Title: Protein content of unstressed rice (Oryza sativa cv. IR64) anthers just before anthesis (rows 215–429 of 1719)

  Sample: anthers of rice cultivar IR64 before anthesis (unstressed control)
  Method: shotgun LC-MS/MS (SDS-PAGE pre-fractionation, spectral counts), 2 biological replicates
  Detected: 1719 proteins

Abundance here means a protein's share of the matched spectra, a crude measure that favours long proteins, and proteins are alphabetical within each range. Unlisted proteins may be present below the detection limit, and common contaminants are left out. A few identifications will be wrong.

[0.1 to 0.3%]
Id,Protein name
GA20OX3,Gibberellin 20 oxidase 3
GA2OX1,Gibberellin 2-beta-dioxygenase 1
HEMB,"Delta-aminolevulinic acid dehydratase, chloroplastic"
LOC_Os01g11230.1,"SOUL heme-binding protein, putative, expressed"
LOC_Os01g16900.1,"dehydrogenase, putative, expressed"
LOC_Os01g16960.1,"pyruvate kinase, putative, expressed"
LOC_Os01g24680.1,"3-hydroxyacyl-CoA dehydrogenase, putative, expressed"
LOC_Os01g68540.1,"rho GDP-dissociation inhibitor 1, putative, expressed"
LOC_Os02g07490.1,"glyceraldehyde-3-phosphate dehydrogenase, putative, expressed"
LOC_Os02g14770.1,"phosphoenolpyruvate carboxylase, putative, expressed"
LOC_Os04g25150.1,"pollen allergen, putative, expressed"
LOC_Os04g25160.1,"pollen allergen, putative, expressed"
LOC_Os05g40740.4,"monocopper oxidase, putative, expressed"
LOC_Os05g49880.1,"lactate/malate dehydrogenase, putative, expressed"
LOC_Os06g45180.1,"pollen allergen, putative, expressed"
LOC_Os06g45190.1,"pollen allergen, putative, expressed"
LOC_Os07g14280.1,"WD domain, G-beta repeat domain containing protein, expressed"
LOC_Os10g35960,"NAD-dependent malic enzyme, mitochondrial precursor, putative, expressed"
LOC_Os11g10980,"pyruvate kinase, putative, expressed"
LOC_Os11g28610,"transporter family protein, putative, expressed"
Os05g0567100,Aspartic proteinase oryzasin-1
Os06g0571400,Elongation factor 1-gamma 3
PDIL2-1,Protein disulfide isomerase-like 2-1
VLN4,Villin-4

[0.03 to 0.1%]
Gene or accession,Name
ACA1,"Calcium-transporting ATPase 1, plasma membrane-type"
AGD2,"Probable LL-diaminopimelate aminotransferase, chloroplastic"
AGPS2,"Glucose-1-phosphate adenylyltransferase small subunit 2, chloroplastic/amyloplastic/cytosolic"
ALDH5F1,"Succinate-semialdehyde dehydrogenase, mitochondrial"
ARG1,"Arginase 1, mitochondrial"
BGLU38,Beta-glucosidase 38
CATA,Catalase isozyme A
CIN3,"Beta-fructofuranosidase, insoluble isoenzyme 3"
CLPC3,"Chaperone protein ClpC3, chloroplastic"
DAO,2-oxoglutarate-dependent dioxygenase DAO
DHAR1,"Probable glutathione S-transferase DHAR1, cytosolic"
EXPB10,Expansin-B10
EXPB9,Expansin-B9
FBA2,"Fructose-bisphosphate aldolase 2, cytoplasmic"
FRK1,Fructokinase-1
GH3.2,Probable indole-3-acetic acid-amido synthetase GH3.2
GLU,"Ferredoxin-dependent glutamate synthase, chloroplastic"
GLU15,Endoglucanase 20
GLYI-11,Lactoylglutathione lyase
GSH1-2,"Glutamate--cysteine ligase B, chloroplastic"
HXK2,Hexokinase-2
IRL2,Plant intracellular Ras-group-related LRR protein 2
LOC_Os01g02050.1,"phosphoenolpyruvate carboxylase, putative, expressed"
LOC_Os01g03510.1,"WD domain, G-beta repeat domain containing protein, expressed"
LOC_Os01g08450.1,"ras-related protein, putative, expressed"
LOC_Os01g14580.1,"dehydrogenase, putative, expressed"
LOC_Os01g45274.4,"carbonic anhydrase, chloroplast precursor, putative, expressed"
LOC_Os01g53700.1,"mitochondrial-processing peptidase subunit, mitochondrial precursor, putative, expressed"
LOC_Os01g55350.1,"phosphoenolpyruvate carboxylase, putative, expressed"
LOC_Os01g62420.1,"triosephosphate isomerase, cytosolic, putative, expressed"
LOC_Os01g62900.1,"amino acid kinase, putative, expressed"
LOC_Os01g69020.1,"retrotransposon protein, putative, unclassified, expressed"
LOC_Os01g74650.3,"cysteine synthase, mitochondrial precursor, putative, expressed"
LOC_Os02g01190.1,"POEI25 - Pollen Ole e I allergen and extensin family protein precursor, expressed"
LOC_Os02g02870.1,"glycine-rich protein 2, putative, expressed"
LOC_Os02g06700.2,"ribosomal protein, putative, expressed"
LOC_Os02g09240.1,"cytochrome P450 71D8, putative, expressed"
LOC_Os02g10520.1,"OsSub12 - Putative Subtilisin homologue, expressed"
LOC_Os02g12794.3,"elongation factor 1-gamma, putative, expressed"
LOC_Os02g12800.1,"elongation factor 1-gamma, putative, expressed"
LOC_Os02g13840.1,"citrate synthase, putative, expressed"
LOC_Os02g18550.1,"40S ribosomal protein S3a, putative, expressed"
LOC_Os02g30100.1,"cytochrome P450, putative, expressed"
LOC_Os02g35039.1,"NAD dependent epimerase/dehydratase family protein, putative, expressed"
LOC_Os02g37000.1,"mitochondrial prohibitin complex protein 1, putative, expressed"
LOC_Os02g38200.1,"dehydrogenase, putative, expressed"
LOC_Os02g42320.2,"peptidase, T1 family, putative, expressed"
LOC_Os02g46130.1,"tRNA synthetases class II domain containing protein, expressed"
LOC_Os02g52860.1,"phosphate carrier protein, mitochondrial precursor, putative, expressed"
LOC_Os02g53060.1,"peptidase, T1 family, putative, expressed"
LOC_Os02g54700.2,"RNA recognition motif containing protein, putative, expressed"
LOC_Os02g57260.1,"3-ketoacyl-CoA thiolase, peroxisomal precursor, putative, expressed"
LOC_Os02g58340.1,"oligopeptidase, putative, expressed"
LOC_Os03g10469,"glycosyl hydrolase family 10 protein, putative, expressed"
LOC_Os03g10640,"calcium-transporting ATPase, plasma membrane-type, putative, expressed"
LOC_Os03g13300.1,"glutamate decarboxylase, putative, expressed"
LOC_Os03g14690,"vacuolar ATP synthase 98 kDa subunit, putative, expressed"
LOC_Os03g16980,"NAD dependent epimerase/dehydratase family domain containing protein, expressed"
LOC_Os03g17310,"calcium-transporting ATPase, endoplasmic reticulum-type, putative, expressed"
LOC_Os03g21950,"fumarate hydratase, mitochondrial precursor, putative, expressed"
LOC_Os03g26430,"aldose 1-epimerase, putative, expressed"
LOC_Os03g29180,"ubiquinone biosynthesis protein COQ9, mitochondrial precursor, putative, expressed"
LOC_Os03g39000,"inositol-1-monophosphatase, putative, expressed"
LOC_Os03g42220,"T-complex protein, putative, expressed"
LOC_Os03g52690,"CBS domain containing membrane protein, putative, expressed"
LOC_Os03g58050,"ribosomal protein S13p/S18e, putative, expressed"
LOC_Os03g59020,"T-complex protein, putative, expressed"
LOC_Os03g59440,"dirigent, putative, expressed"
LOC_Os03g61600,"phosphoribosylformylglycinamidine synthase, putative, expressed"
LOC_Os03g61670,"calreticulin precursor, putative, expressed"
LOC_Os04g31700.1,"methylisocitrate lyase 2, putative, expressed"
LOC_Os04g32330.2,"dihydrolipoyllysine-residue succinyltransferase component of 2-oxoglutarate dehydrogenase complex, mitochondrial precursor, putative, expressed"
LOC_Os04g32660.1,"cytochrome b-c1 complex subunit Rieske, mitochondrial precursor, putative, expressed"
LOC_Os04g38560.1,"pectinesterase, putative, expressed"
LOC_Os04g38600.3,"glyceraldehyde-3-phosphate dehydrogenase, putative, expressed"
LOC_Os04g39150.1,"pathogenesis-related Bet v I family protein, putative, expressed"
LOC_Os04g40730.1,"oxidoreductase, short chain dehydrogenase/reductase family, putative, expressed"
LOC_Os04g42920.1,"dehydrogenase, putative, expressed"
LOC_Os05g04380.2,"peroxidase precursor, putative, expressed"
LOC_Os05g05470.1,"T-complex protein, putative, expressed"
LOC_Os05g11780.1,"mitochondrial carrier protein, putative, expressed"
LOC_Os05g23720.1,"mitochondrial carrier protein, putative, expressed"
LOC_Os05g23740.1,"DnaK family protein, putative, expressed"
LOC_Os05g25310.2,"acyl-CoA synthetase protein, putative, expressed"
LOC_Os05g28280.1,"peptidase, M24 family protein, putative, expressed"
LOC_Os05g29990.1,"NAD dependent epimerase/dehydratase family domain containing protein, expressed"
LOC_Os05g35320.1,"ATP synthase like protein, putative, expressed"
LOC_Os05g42190.1,"NADPH-dependent FMN reductase domain containing protein, expressed"
LOC_Os05g46290.1,"T-complex protein, putative, expressed"
LOC_Os05g48240.1,"dynamin family protein, putative, expressed"
LOC_Os05g49150.1,"eukaryotic translation initiation factor 3 subunit D, putative, expressed"
LOC_Os05g51700.2,"nucleoside diphosphate kinase, putative, expressed"
LOC_Os06g05860.1,"6-phosphofructokinase, putative, expressed"
LOC_Os06g07630.1,"26S protease regulatory subunit 6A, putative, expressed"
LOC_Os06g13820.1,"dynamin, putative, expressed"
LOC_Os06g15990.1,"aldehyde dehydrogenase, putative, expressed"
LOC_Os06g35540.1,"aminotransferase, classes I and II, domain containing protein, expressed"
LOC_Os06g39740.1,"ATP synthase subunit beta, putative, expressed"
LOC_Os06g40700.1,"OsSub50 - Putative Subtilisin homologue, expressed"
LOC_Os06g43850.1,"ATP synthase F1, delta subunit family protein, putative, expressed"
LOC_Os06g45590.1,"glyceraldehyde-3-phosphate dehydrogenase, putative, expressed"
LOC_Os06g47320.1,"T-complex protein, putative, expressed"
LOC_Os06g49860.1,"methyltransferase, putative, expressed"
LOC_Os07g08340.2,"pyruvate kinase, putative, expressed"
LOC_Os07g08430.1,"indole-3-glycerol phosphate lyase, chloroplast precursor, putative, expressed"
LOC_Os07g09340.1,"plasma membrane ATPase, putative, expressed"
LOC_Os07g16970.2,"rab GDP dissociation inhibitor alpha, putative, expressed"
LOC_Os07g31370.1,"ras-related protein, putative, expressed"
LOC_Os07g31380.1,"NAD-dependent malic enzyme, mitochondrial precursor, putative, expressed"
LOC_Os07g37750.1,"ATMIN7, putative, expressed"
LOC_Os07g41750.2,"40S ribosomal protein S3-1, putative, expressed"
LOC_Os07g42600.1,"aminotransferase, classes I and II, domain containing protein, expressed"
LOC_Os07g45090.1,"NADH-ubiquinone oxidoreductase 51 kDa subunit, mitochondrial precursor, putative, expressed"
LOC_Os07g46370.1,"WD domain, G-beta repeat domain containing protein, expressed"
LOC_Os08g02690.1,"MA3 domain containing protein, expressed"
LOC_Os08g06200.1,"stomatin-like protein 2, putative, expressed"
LOC_Os08g22864.1,"sec8 exocyst complex component specific domain containing protein, expressed"
LOC_Os08g32920.1,"dynamin-2B, putative, expressed"
LOC_Os08g36320.3,"decarboxylase, putative, expressed"
LOC_Os08g37320.1,expressed protein
LOC_Os08g38086.4,"heat shock protein, putative, expressed"
LOC_Os08g41390.2,"peptidyl-prolyl isomerase, putative, expressed"
LOC_Os08g42560.1,"tRNA synthetase class II core domain containing protein, expressed"
LOC_Os08g43640.1,"26S proteasome non-ATPase regulatory subunit 3, putative, expressed"
LOC_Os09g07510.1,"HEAT repeat family protein, putative, expressed"
LOC_Os09g14670.1,"phosphoenolpyruvate carboxylase, putative, expressed"
LOC_Os09g16910.3,"cysteine desulfurase 1, mitochondrial precursor, putative, expressed"
LOC_Os09g20820.1,"enolase, putative, expressed"
LOC_Os09g21210.1,"beta-glucan-binding protein 4, putative, expressed"
LOC_Os09g29840.1,"heat shock protein, putative, expressed"
LOC_Os09g32290.2,"FAD dependent oxidoreductase domain containing protein, expressed"
LOC_Os09g33480.1,"DAG protein, chloroplast precursor, putative, expressed"
LOC_Os09g33986.1,"peptidase, T1 family, putative, expressed"
LOC_Os09g37000.2,"26S proteasome non-ATPase regulatory subunit 3, putative, expressed"
LOC_Os09g39950.1,"POEI23 - Pollen Ole e I allergen and extensin family protein precursor, expressed"
LOC_Os10g05088,"GDSL-like lipase/acylhydrolase, putative, expressed"
LOC_Os10g11140,"phosphoglucomutase, putative, expressed"
LOC_Os10g21268.1,"ribulose bisphosphate carboxylase large chain precursor, putative, expressed"
LOC_Os10g36780,"OsProCP4 - Putative Lysosomal Pro-x Carboxypeptidase homologue, expressed"
LOC_Os10g41410,"nucleoside diphosphate kinase, putative, expressed"
LOC_Os10g41480,"phospho-2-dehydro-3-deoxyheptonate aldolase, chloroplast precursor, putative, expressed"
LOC_Os10g42100,"pyruvate kinase, putative, expressed"
LOC_Os12g01520,"ubiquitin-activating enzyme, putative, expressed"
LOC_Os12g14070,"DnaK family protein, putative, expressed"
LOC_Os12g30540,"ubiquitin carboxyl-terminal hydrolase, putative, expressed"
LOC_Os12g30550,"protein of unknown function domain containing protein, expressed"
LOC_Os12g43600,"RNA recognition motif containing protein, expressed"
MDAR4,"Monodehydroascorbate reductase 4, cytosolic"
MPK17,Mitogen-activated protein kinase 17
NSF,Vesicle-fusing ATPase
OPR7,12-oxophytodienoate reductase 7
Os01g0253300,Importin subunit alpha-1a
Os01g0624000,Neutral ceramidase
Os01g0681900,"Glutamate synthase 1 [NADH], chloroplastic"
Os02g0149800,Probable protein phosphatase 2C 10
Os03g0227000,Coatomer subunit gamma-1
Os03g0815200,Probable methylenetetrahydrofolate reductase (NADH)
Os04g0656100,Plasma membrane ATPase
Os05g0108800,Cytochrome b5
Os05g0574000,Phospholipase A1-II 6
Os06g0135900,Probable protein transport Sec1b
Os07g0201100,Coatomer subunit gamma-2
Os07g0662500,Elongation factor 1-beta
Os08g0536000,"Pyruvate dehydrogenase E1 component subunit beta-1, mitochondrial"
Os08g0549200,Beta-galactosidase 11
Os10g0323600,Profilin-A
Os12g0145700,"Pyruvate kinase 2, cytosolic"
PAA1,Proteasome subunit alpha type-6
PAB1,Proteasome subunit alpha type-2
PBF1,Proteasome subunit beta type-1
PLD1,Phospholipase D alpha 1
R40C1,Ricin B-like lectin R40C1
RACK1A,Small ribosomal subunit protein RACK1z
RCABP89,"Chlorophyll a-b binding protein, chloroplastic"
REFA1,Elongation factor 1-alpha
RPS3A,Small ribosomal subunit protein eS1
RPS8,Small ribosomal subunit protein eS8
SDH1,"Succinate dehydrogenase [ubiquinone] flavoprotein subunit, mitochondrial"
SDH2-1,"Succinate dehydrogenase [ubiquinone] iron-sulfur subunit 1, mitochondrial"
SEC10,Exocyst complex component 5
SPP1,Probable sucrose-phosphatase 1
SPP2,Sucrose-phosphatase 2
TAR1,Tryptophan aminotransferase-related protein 1
TBP1,26S proteasome regulatory subunit 6A homolog
TOC75,"Protein TOC75, chloroplastic"
TPI,"Triosephosphate isomerase, cytosolic"
TPP2,Tripeptidyl-peptidase 2
TUBA,Tubulin alpha-2 chain
TUBA1,Tubulin alpha-1 chain
UGD2,UDP-glucose 6-dehydrogenase 2
VDAC5,Mitochondrial outer membrane protein porin 5